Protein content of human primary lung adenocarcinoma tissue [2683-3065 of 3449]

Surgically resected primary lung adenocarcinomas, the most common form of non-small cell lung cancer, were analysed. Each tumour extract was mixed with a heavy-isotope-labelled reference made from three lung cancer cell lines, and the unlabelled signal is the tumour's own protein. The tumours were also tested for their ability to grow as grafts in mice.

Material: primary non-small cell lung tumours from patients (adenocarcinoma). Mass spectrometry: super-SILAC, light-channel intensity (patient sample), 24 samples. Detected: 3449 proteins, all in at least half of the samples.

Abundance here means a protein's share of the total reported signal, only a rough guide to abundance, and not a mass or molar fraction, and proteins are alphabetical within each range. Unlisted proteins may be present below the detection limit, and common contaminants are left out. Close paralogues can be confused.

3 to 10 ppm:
Gene,Protein name
A0A087WYC5,
A1BG,Alpha-1B-glycoprotein
AAK1,AP2-associated protein kinase 1
AARS2,"Alanine--tRNA ligase, mitochondrial"
AARSD1,Alanyl-tRNA editing protein Aarsd1
ACSS2,"Acetyl-coenzyme A synthetase, cytoplasmic"
AHSG,Alpha-2-HS-glycoprotein
AIFM2,Ferroptosis suppressor protein 1
ALDH1A3,Retinaldehyde dehydrogenase 3
ALDH3A1,"Aldehyde dehydrogenase, dimeric NADP-preferring"
ALG1,Chitobiosyldiphosphodolichol beta-mannosyltransferase
ANKRD17,Ankyrin repeat domain-containing protein 17
ANP32B,Acidic leucine-rich nuclear phosphoprotein 32 family member B
ANTXR1,Anthrax toxin receptor 1
APOA4,Apolipoprotein A-IV
APOBEC3C,DNA dC->dU-editing enzyme APOBEC-3C
APP,Amyloid-beta precursor protein
ARAP1,"Arf-GAP with Rho-GAP domain, ANK repeat and PH domain-containing protein 1"
ARHGEF12,Rho guanine nucleotide exchange factor 12
ARHGEF16,Rho guanine nucleotide exchange factor 16
ARL3,ADP-ribosylation factor-like protein 3
ASCC3,Activating signal cointegrator 1 complex subunit 3
ASH2L,Set1/Ash2 histone methyltransferase complex subunit ASH2
ATP2A3,Sarcoplasmic/endoplasmic reticulum calcium ATPase 3
ATP2C1,Calcium-transporting ATPase type 2C member 1
BAZ1B,Tyrosine-protein kinase BAZ1B
BCAT1,"Branched-chain-amino-acid aminotransferase, cytosolic"
BCKDK,Branched-chain alpha-ketoacid dehydrogenase kinase
BCS1L,Mitochondrial chaperone BCS1
BMS1,Ribosome biogenesis protein BMS1 homolog
BRCC3,Lys-63-specific deubiquitinase BRCC36
BRD4,Bromodomain-containing protein 4
C19orf25,UPF0449 protein C19orf25
CARHSP1,Calcium-regulated heat-stable protein 1
CASP1,Caspase-1
CASP7,Caspase-7
CBX1,Chromobox protein homolog 1
CCS,Copper chaperone for superoxide dismutase
CD70,CD70 antigen
CDC27,Cell division cycle protein 27 homolog
CDK11B,Cyclin-dependent kinase 11B
CDK5,Cyclin-dependent kinase 5
CDK6,Cyclin-dependent kinase 6
CDKN2A,Cyclin-dependent kinase inhibitor 2A
CEBPZ,CCAAT/enhancer-binding protein zeta
CELF2,CUGBP Elav-like family member 2
CETN2/CETN1,Centrin-2
CFAP20,Cilia- and flagella-associated protein 20
CHAMP1,Chromosome alignment-maintaining phosphoprotein 1
CHCHD6,MICOS complex subunit MIC25
CHLSN,Protein cholesin
CIB1,Calcium and integrin-binding protein 1
CLNS1A,Methylosome subunit pICln
CNOT9,CCR4-NOT transcription complex subunit 9
COG1,Conserved oligomeric Golgi complex subunit 1
COG8,Conserved oligomeric Golgi complex subunit 8
COL5A2,Collagen alpha-2(V) chain
COMMD4,COMM domain-containing protein 4
COMMD9,COMM domain-containing protein 9
COPS7A,COP9 signalosome complex subunit 7a
COPS7B,COP9 signalosome complex subunit 7b
CPNE2,Copine-2
CRKL,Crk-like protein
CRTAP,Cartilage-associated protein
CSNK1A1,Casein kinase I isoform alpha
CSRP2,Cysteine and glycine-rich protein 2
CTPS2,CTP synthase 2
CTR9,RNA polymerase-associated protein CTR9 homolog
CTSL,Procathepsin L
CUL2,Cullin-2
CUL5,Cullin-5
CYP1B1,Cytochrome P450 1B1
CYP20A1,Cytochrome P450 20A1
CYP51A1,Lanosterol 14-alpha demethylase
CZIB,CXXC motif containing zinc binding protein
DCTN3,Dynactin subunit 3
DCTN4,Dynactin subunit 4
DCTPP1,dCTP pyrophosphatase 1
DDX24,ATP-dependent RNA helicase DDX24
DDX3Y,ATP-dependent RNA helicase DDX3Y
DDX50,ATP-dependent RNA helicase DDX50
DDX56,Probable ATP-dependent RNA helicase DDX56
DHRS7B,Dehydrogenase/reductase SDR family member 7B
DIABLO,Diablo IAP-binding mitochondrial protein
DIDO1,Death-inducer obliterator 1
DLG3,Disks large homolog 3
DNAJC2,DnaJ homolog subfamily C member 2
DNTTIP2,Deoxynucleotidyltransferase terminal-interacting protein 2
DOCK10,Dedicator of cytokinesis protein 10
DOCK11,Dedicator of cytokinesis protein 11
DPP9,Dipeptidyl peptidase 9
DUSP23,Dual specificity protein phosphatase 23
DYNLRB1,Dynein light chain roadblock-type 1
DYSF,Dysferlin
EARS2,"Nondiscriminating glutamyl-tRNA synthetase EARS2, mitochondrial"
ECHDC1,Ethylmalonyl-CoA decarboxylase
EDC3,Enhancer of mRNA-decapping protein 3
EFL1,Elongation factor-like GTPase 1
ELMO2,Engulfment and cell motility protein 2
ELMOD2,ELMO domain-containing protein 2
EMC3,ER membrane protein complex subunit 3
EMC8,ER membrane protein complex subunit 8
EMG1,Ribosomal RNA small subunit methyltransferase NEP1
ENDOD1,Endonuclease domain-containing 1 protein
ENY2,Transcription and mRNA export factor ENY2
ERBIN,Erbin
ESF1,ESF1 homolog
ETFDH,"Electron transfer flavoprotein-ubiquinone oxidoreductase, mitochondrial"
EXOSC10,Exosome complex component 10
EXOSC2,Exosome complex component RRP4
FADD,FAS-associated death domain protein
FAH,Fumarylacetoacetase
FAHD1,"Oxaloacetate tautomerase FAHD1, mitochondrial"
FAM98A,Protein FAM98A
FARP1,"FERM, ARHGEF and pleckstrin domain-containing protein 1"
FBXL18,F-box/LRR-repeat protein 18
FCHO2,F-BAR domain only protein 2
FMR1,Fragile X messenger ribonucleoprotein 1
FN3K,Fructosamine-3-kinase
FNDC3B,Fibronectin type III domain-containing protein 3B
FNTB,Protein farnesyltransferase subunit beta
FOXK1,Forkhead box protein K1
GADD45GIP1,Large ribosomal subunit protein mL64
GALK2,N-acetylgalactosamine kinase
GCA,Grancalcin
GGCX,Vitamin K-dependent gamma-carboxylase
GGH,Gamma-glutamyl hydrolase
GID8,Glucose-induced degradation protein 8 homolog
GLA,Alpha-galactosidase A
GLUL,Glutamine synthetase
GPAA1,GPI-anchor transamidase component GPAA1
GPD1L,Glycerol-3-phosphate dehydrogenase 1-like protein
GRIPAP1,GRIP1-associated protein 1
GRWD1,Glutamate-rich WD repeat-containing protein 1
GSDMD,Gasdermin-D
GSTM2,Glutathione S-transferase Mu 2
GTF3C4,General transcription factor 3C polypeptide 4
HAPLN1,Hyaluronan and proteoglycan link protein 1
HARS2,"Histidine--tRNA ligase, mitochondrial"
HAX1,HCLS1-associated protein X-1
HCCS,Holocytochrome c-type synthase
HEXIM1,Protein HEXIM1
HGH1,Protein HGH1 homolog
HINT2,Adenosine 5'-monophosphoramidase HINT2
HIP1R,Huntingtin-interacting protein 1-related protein
HK3,Hexokinase-3
HMOX1,Heme oxygenase 1
HNMT,Histamine N-methyltransferase
HSPA4L,Heat shock 70 kDa protein 4L
IFI35,Interferon-induced 35 kDa protein
IGF2BP2,Insulin-like growth factor 2 mRNA-binding protein 2
IL18,Interleukin-18
IMPA1,Inositol monophosphatase 1
IRF2BPL,Probable E3 ubiquitin-protein ligase IRF2BPL
ITCH,E3 ubiquitin-protein ligase Itchy homolog
ITPK1,Inositol-tetrakisphosphate 1-kinase
IWS1,Protein IWS1 homolog
KANK2,KN motif and ankyrin repeat domain-containing protein 2
KIFBP,KIF-binding protein
LAMTOR2,Ragulator complex protein LAMTOR2
LDAH,Lipid droplet-associated hydrolase
LIG3,DNA ligase 3
LIMCH1,LIM and calponin homology domains-containing protein 1
LMAN2L,VIP36-like protein
LPGAT1,Acyl-CoA:lysophosphatidylglycerol acyltransferase 1
LSM12,Protein LSM12
LSM6,U6 snRNA-associated Sm-like protein LSm6
LSM7,U6 snRNA-associated Sm-like protein LSm7
LUC7L,Putative RNA-binding protein Luc7-like 1
MAGED2,Melanoma-associated antigen D2
MAK16,Protein MAK16 homolog
MAP1A,Microtubule-associated protein 1A
MAP2K4,Dual specificity mitogen-activated protein kinase kinase 4
MDK,Midkine
MESD,LRP chaperone MESD
MEST,Mesoderm-specific transcript homolog protein
MFN1,Mitofusin-1
MGAT2,"Alpha-1,6-mannosyl-glycoprotein 2-beta-N-acetylglucosaminyltransferase"
MGLL,Monoglyceride lipase
MIA2,Melanoma inhibitory activity protein 2
MICU2,"Calcium uptake protein 2, mitochondrial"
MLF2,Myeloid leukemia factor 2
MLKL,Mixed lineage kinase domain-like protein
MLST8,Target of rapamycin complex subunit LST8
MMP2,72 kDa type IV collagenase
MPC2,Mitochondrial pyruvate carrier 2
MPDU1,Mannose-P-dolichol utilization defect 1 protein
MRPL10,Large ribosomal subunit protein uL10m
MRPL17,Large ribosomal subunit protein bL17m
MRPL19,Large ribosomal subunit protein bL19m
MRPL40,Large ribosomal subunit protein mL40
MRPL43,Large ribosomal subunit protein mL43
MRPL48,Large ribosomal subunit protein mL48
MRPL52,Large ribosomal subunit protein mL52
MRPS14,Small ribosomal subunit protein uS14m
MRPS16,Small ribosomal subunit protein bS16m
MRPS23,Small ribosomal subunit protein mS23
MRPS34,Small ribosomal subunit protein mS34
MRPS6,Small ribosomal subunit protein bS6m
MT-CO1,Cytochrome c oxidase subunit 1
MTA1,Metastasis-associated protein MTA1
MTARC1,Mitochondrial amidoxime-reducing component 1
MTPAP,"Poly(A) RNA polymerase, mitochondrial"
MVB12A,Multivesicular body subunit 12A
MYDGF,Myeloid-derived growth factor
MYEF2,Myelin expression factor 2
NAA25,"N-alpha-acetyltransferase 25, NatB auxiliary subunit"
NAPG,Gamma-soluble NSF attachment protein
NBAS,NBAS subunit of NRZ tethering complex
NBEA,Neurobeachin
NCF1,Neutrophil cytosol factor 1
NDUFA11,NADH dehydrogenase [ubiquinone] 1 alpha subcomplex subunit 11
NDUFAF3,NADH dehydrogenase [ubiquinone] 1 alpha subcomplex assembly factor 3
NDUFB11,"NADH dehydrogenase [ubiquinone] 1 beta subcomplex subunit 11, mitochondrial"
NDUFB5,"NADH dehydrogenase [ubiquinone] 1 beta subcomplex subunit 5, mitochondrial"
NDUFB7,NADH dehydrogenase [ubiquinone] 1 beta subcomplex subunit 7
NDUFS4,"NADH dehydrogenase [ubiquinone] iron-sulfur protein 4, mitochondrial"
NES,Nestin
NFIC,Nuclear factor 1 C-type
NFS1,Cysteine desulfurase
NIPSNAP3A,Protein NipSnap homolog 3A
NKRF,NF-kappa-B-repressing factor
NOC4L,Nucleolar complex protein 4 homolog
NOL3,Nucleolar protein 3
NOL9,Polynucleotide 5'-hydroxyl-kinase NOL9
NOP16,Nucleolar protein 16
NQO2,Ribosyldihydronicotinamide dehydrogenase [quinone]
NT5C3A,Cytosolic 5'-nucleotidase 3A
NUDCD3,NudC domain-containing protein 3
NUMB,Protein numb homolog
NUP188,Nucleoporin NUP188
NUP37,Nucleoporin Nup37
OAS2,2'-5'-oligoadenylate synthase 2
ODR4,Protein odr-4 homolog
OPLAH,5-oxoprolinase
OXA1L,Mitochondrial inner membrane protein OXA1L
PARN,Poly(A)-specific ribonuclease PARN
PCCA,"Propionyl-CoA carboxylase alpha chain, mitochondrial"
PCNP,PEST proteolytic signal-containing nuclear protein
PDZD11,PDZ domain-containing protein 11
PEA15,Astrocytic phosphoprotein PEA-15
PEPD,Xaa-Pro dipeptidase
PEX11B,Peroxisomal membrane protein 11B
PHF6,PHD finger protein 6
PHIP,PH-interacting protein
PIH1D1,PIH1 domain-containing protein 1
PIK3R1,Phosphatidylinositol 3-kinase regulatory subunit alpha
PIP4K2A,Phosphatidylinositol 5-phosphate 4-kinase type-2 alpha
PKN2,Serine/threonine-protein kinase N2
PLCB3,"1-phosphatidylinositol 4,5-bisphosphate phosphodiesterase beta-3"
PLGRKT,Plasminogen receptor (KT)
PMVK,Phosphomevalonate kinase
PNPLA6,Patatin-like phospholipase domain-containing protein 6
POLD1,DNA polymerase delta catalytic subunit
POLR2L,"DNA-directed RNA polymerases I, II, and III subunit RPABC5"
POP1,Ribonucleases P/MRP protein subunit POP1
PPAT,Amidophosphoribosyltransferase
PPIE,Peptidyl-prolyl cis-trans isomerase E
PPIG,Peptidyl-prolyl cis-trans isomerase G
PPIH,Peptidyl-prolyl cis-trans isomerase H
PPIL3,Peptidyl-prolyl cis-trans isomerase-like 3
PPOX,Protoporphyrinogen oxidase
PPP1CC,Serine/threonine-protein phosphatase PP1-gamma catalytic subunit
PPP1R2/PPP1R2B,Protein phosphatase inhibitor 2
PPP2R5C,Serine/threonine-protein phosphatase 2A 56 kDa regulatory subunit gamma isoform
PPP2R5E,Serine/threonine-protein phosphatase 2A 56 kDa regulatory subunit epsilon isoform
PPP4C,Serine/threonine-protein phosphatase 4 catalytic subunit
PPP4R1,Serine/threonine-protein phosphatase 4 regulatory subunit 1
PPP4R3A,Serine/threonine-protein phosphatase 4 regulatory subunit 3A
PRCP,Lysosomal Pro-X carboxypeptidase
PREP,Prolyl endopeptidase
PRIM1,DNA primase small subunit
PRKCI,Protein kinase C iota type
PRNP,Major prion protein
PROCR,Endothelial protein C receptor
PRP4K,Serine/threonine-protein kinase PRP4 homolog
PTDSS1,Phosphatidylserine synthase 1
PTPRF,Receptor-type tyrosine-protein phosphatase F
PUM3,Pumilio homolog 3
PVR,Poliovirus receptor
PYGM,"Glycogen phosphorylase, muscle form"
Q6ZSR9,Uncharacterized protein FLJ45252
RAB11FIP1,Rab11 family-interacting protein 1
RAB27B,Ras-related protein Rab-27B
RABL6,Rab-like protein 6
RBM42,RNA-binding protein 42
RDH13,Retinol dehydrogenase 13
RETREG3,Reticulophagy regulator 3
RIC8A,Chaperone Ric-8A
RIDA,2-iminobutanoate/2-iminopropanoate deaminase
RMDN1,Regulator of microtubule dynamics protein 1
RNF2/RING1,E3 ubiquitin-protein ligase RING2
RPIA,Ribose-5-phosphate isomerase
RPL22L1,Ribosomal protein eL22-like
RPL7L1,Ribosomal protein uL30-like
RRM2,Ribonucleoside-diphosphate reductase subunit M2
RRP1B,Ribosomal RNA processing protein 1 homolog B
RRP8,Ribosomal RNA-processing protein 8
RSF1,Remodeling and spacing factor 1
SCAF4,SR-related and CTD-associated factor 4
SCRN1,Secernin-1
SCYL2,SCY1-like protein 2
SDF2,Stromal cell-derived factor 2
SDHC,"Succinate dehydrogenase cytochrome b560 subunit, mitochondrial"
SELENOH,Selenoprotein H
SERPINA4,Kallistatin
SERPINF2,Alpha-2-antiplasmin
SH3PXD2B,SH3 and PX domain-containing protein 2B
SLC12A2,Solute carrier family 12 member 2
SLC16A1,Monocarboxylate transporter 1
SLC25A20,Mitochondrial carnitine/acylcarnitine carrier protein
SLC35B2,Adenosine 3'-phospho 5'-phosphosulfate transporter 1
SLC4A1AP,Kanadaptin
SLC7A5,Large neutral amino acids transporter small subunit 1
SMARCA4,SWI/SNF-related matrix-associated actin-dependent regulator of chromatin subfamily A member 4
SMNDC1,Survival of motor neuron-related-splicing factor 30
SNRPB2,U2 small nuclear ribonucleoprotein B''
SNX8,Sorting nexin-8
SPTLC2,Serine palmitoyltransferase 2
SREK1,Splicing regulatory glutamine/lysine-rich protein 1
SRP19,Signal recognition particle 19 kDa protein
SRPX,Sushi repeat-containing protein SRPX
SRXN1,Sulfiredoxin-1
SSH3,Protein phosphatase Slingshot homolog 3
STAG2,Cohesin subunit SA-2
STAM2,Signal transducing adapter molecule 2
STAT5B,Signal transducer and activator of transcription 5B
STX6,Syntaxin-6
SUPV3L1,"ATP-dependent RNA helicase SUPV3L1, mitochondrial"
SURF1,Surfeit locus protein 1
SURF6,Surfeit locus protein 6
SYNPO,Synaptopodin
TACO1,Translational activator of cytochrome c oxidase 1
TAMM41,"Phosphatidate cytidylyltransferase, mitochondrial"
TAOK3,Serine/threonine-protein kinase TAO3
TARS2,"Threonine--tRNA ligase, mitochondrial"
TBC1D15,TBC1 domain family member 15
TBCB,Tubulin-folding cofactor B
TCHH,Trichohyalin
TERF2IP,Telomeric repeat-binding factor 2-interacting protein 1
TEX10,Testis-expressed protein 10
TFCP2,Alpha-globin transcription factor CP2
THOC5,THO complex subunit 5
TIMM10,Mitochondrial import inner membrane translocase subunit Tim10
TIMM23/TIMM23B,Mitochondrial import inner membrane translocase subunit Tim23
TMEM245,Transmembrane protein 245
TMSB10,Thymosin beta-10
TMTC3,Protein O-mannosyl-transferase TMTC3
TMX2,Thioredoxin-related transmembrane protein 2
TP53RK,EKC/KEOPS complex subunit TP53RK
TPRKB,EKC/KEOPS complex subunit TPRKB
TRIM47,E3 ubiquitin-protein ligase TRIM47
TRMT1L,tRNA (guanine(27)-N(2))-dimethyltransferase
TSTD1,Thiosulfate:glutathione sulfurtransferase
TUBGCP2,Gamma-tubulin complex component 2
TXLNA,Alpha-taxilin
UBAP2,Ubiquitin-associated protein 2
UBE3C,Ubiquitin-protein ligase E3C
UBLCP1,Ubiquitin-like domain-containing CTD phosphatase 1
UBXN7,UBX domain-containing protein 7
UFC1,Ubiquitin-fold modifier-conjugating enzyme 1
UNC13D,Protein unc-13 homolog D
UQCR10,Cytochrome b-c1 complex subunit 9
USP4,Ubiquitin carboxyl-terminal hydrolase 4
UTP18,U3 small nucleolar RNA-associated protein 18 homolog
UTP4,U3 small nucleolar RNA-associated protein 4 homolog
VPS25,Vacuolar protein-sorting-associated protein 25
VPS33A,Vacuolar protein sorting-associated protein 33A
VPS37B,Vacuolar protein sorting-associated protein 37B
VPS53,Vacuolar protein sorting-associated protein 53 homolog
VWA5A,von Willebrand factor A domain-containing protein 5A
WDR11,WD repeat-containing protein 11
WDR3,WD repeat-containing protein 3
WDR44,WD repeat-containing protein 44
WDR75,WD repeat-containing protein 75
WIPI2,WD repeat domain phosphoinositide-interacting protein 2
XRCC1,DNA repair protein XRCC1
YIF1B,Protein YIF1B
YLPM1,YLP motif-containing protein 1
YTHDF3,YTH domain-containing family protein 3
ZC3HAV1L,Zinc finger CCCH-type antiviral protein 1-like
ZNRD2,Protein ZNRD2
ZW10,Centromere/kinetochore protein zw10 homolog